12-HETE

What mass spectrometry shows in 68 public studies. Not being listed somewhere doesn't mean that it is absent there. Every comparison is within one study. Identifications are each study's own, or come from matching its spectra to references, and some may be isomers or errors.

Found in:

blood plasma (Homo sapiens); 14 studies
blood serum (Mus musculus); 9 studies
blood plasma (Mus musculus); 6 studies
blood serum (Homo sapiens); 5 studies
blood plasma (Rattus norvegicus); 4 studies
cecal contents (Mus musculus); 3 studies
heart (Mus musculus); 2 studies
lung (Mus musculus); 2 studies
right ventricle (Rattus norvegicus); 2 studies
corpus luteum (Bos taurus); 1 study
skeletal muscle (Bos taurus); 1 study
blood serum (Canis lupus familiaris); 1 study
umbilical cord blood plasma (Homo sapiens); 1 study
liver (Homo sapiens); 1 study
colon mucosa (Homo sapiens); 1 study
blood serum (Homo sapiens with Plasmodium falciparum); 1 study
saliva (Homo sapiens); 1 study
feces (Homo sapiens); 1 study
blood (Homo sapiens); 1 study
liver (Macaca fascicularis); 1 study
blood serum (Macaca fascicularis); 1 study
hepatic portal vein serum (Macaca fascicularis); 1 study
bronchoalveolar lavage fluid (Macaca mulatta); 1 study
blood plasma (Macaca mulatta); 1 study
left lung (Macaca mulatta); 1 study
right lung (Macaca mulatta); 1 study
trachea (Macaca mulatta); 1 study
small intestine (Mus musculus); 1 study
hindbrain (Mus musculus); 1 study
adipose tissue (Mus musculus); 1 study
cecal contents (Mus musculus with Clostridioides difficile); 1 study
blood (Mus musculus); 1 study
blood plasma (Mus musculus with Plasmodium chabaudi); 1 study
cecal contents (Mus musculus with Eggerthella lenta); 1 study
large intestine contents (Mus musculus); 1 study
large intestine contents (Mus musculus with Eggerthella lenta); 1 study
small intestine contents (Mus musculus); 1 study
small intestine contents (Mus musculus with Eggerthella lenta); 1 study
liver (Mus musculus); 1 study
colon contents (Mus musculus); 1 study
spleen (Mus musculus); 1 study
colon (Mus musculus); 1 study
feces (Mus musculus); 1 study
blood plasma (Ovis aries); 1 study
adipose tissue (Ovis aries); 1 study
pulmonary artery (Ovis aries); 1 study
hippocampus (Rattus norvegicus); 1 study
colon (Rattus norvegicus); 1 study
gastrocnemius muscle (Rattus norvegicus); 1 study
heart (Rattus norvegicus); 1 study
lung (Rattus norvegicus); 1 study
white adipose tissue (Rattus norvegicus); 1 study
feces (microbial community with Homo sapiens); 1 study

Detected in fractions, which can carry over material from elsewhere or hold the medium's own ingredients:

dermal fibroblasts, culture medium (Mus musculus); 1 study
bone marrow-derived macrophages, culture medium (Mus musculus); 1 study

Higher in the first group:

blood plasma of patients with stable angina after percutaneous coronary intervention; recurrent angina vs angina-free at 9 months after PCI: 2.2-fold (n=210)
serum of children from Burkina Faso; Plasmodium falciparum infection vs non-infected: 1.6-fold (n=53)
cecal content of cefoperazone-treated adult C57BL/6 mice; 30 h after C. difficile challenge vs before challenge: 3.1-fold (n=7)
colon of female Pla2g10+/+ mice; high-fat diet vs low-fat diet, in wild type: 2-fold (n=8)
culture medium of primary dermal fibroblasts from mice; 50 nM pyrrophenone vs untreated, wild type: 3.8-fold (n=3)
culture medium of primary dermal fibroblasts from mice; wild-type cPLA2α virus vs CMV control virus, in cPLA2α knockout: 6.3-fold (n=3)
culture medium of primary dermal fibroblasts from mice; knock-in mutant cPLA2α virus vs CMV control virus, in cPLA2α knockout: 14-fold (n=3)
human feces; colorectal adenoma vs healthy controls: 2.8-fold (n=30)
human feces; colorectal cancer vs healthy controls: 2.9-fold (n=30)
thioglycollate-elicited peritoneal macrophages of male mice; Ldlr knockout vs wild type, both on normal diet: 1.6-fold (n=9)
cooked pectoralis profundus muscle of Black Angus cattle; pasture-finished vs grain-finished: 1.6-fold (n=18)

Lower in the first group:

plasma of adult male Sprague-Dawley rats; albiflorin vs saline, in chronically stressed rats: 2.9-fold (n=8)
blood plasma of male F344 Pirc rats; EPA-FFA vs control diet: 2.8-fold (n=7)
blood plasma of male F344 Pirc rats; low-dose TP-252 vs control diet: 2.5-fold (n=7)
blood plasma of male F344 Pirc rats; high-dose TP-252 vs control diet: 3.4-fold (n=7)
blood plasma of male F344 Pirc rats; high-dose TP-252 plus naproxen vs control diet: 4-fold (n=7)
serum of children; Plasmodium falciparum malaria vs before infection: 3-fold (n=99)
cecal contents of male 129S1 mice fed a high-fat diet vs cecal contents of male C57BL/6J mice fed a high-fat diet; 129S1 vs C57BL/6J: 3.1-fold (n=6)
cecal contents of male 129S6 mice fed a high-fat diet vs cecal contents of male C57BL/6J mice fed a high-fat diet; 129S6 vs C57BL/6J: 3-fold (n=6)
tumor-adjacent normal colon of male F344 Pirc rats; EPA-FFA vs control diet: 3.4-fold (n=7)
tumor-adjacent normal colon of male F344 Pirc rats; low-dose TP-252 vs control diet: 2-fold (n=7)
tumor-adjacent normal colon of male F344 Pirc rats; high-dose TP-252 vs control diet: 2.7-fold (n=7)
tumor-adjacent normal colon of male F344 Pirc rats; high-dose TP-252 plus naproxen vs control diet: 2.6-fold (n=7)
thioglycollate-elicited peritoneal macrophages of male mice; high cholesterol/high fat diet vs normal diet, both Ldlr knockout: 3.4-fold (n=9)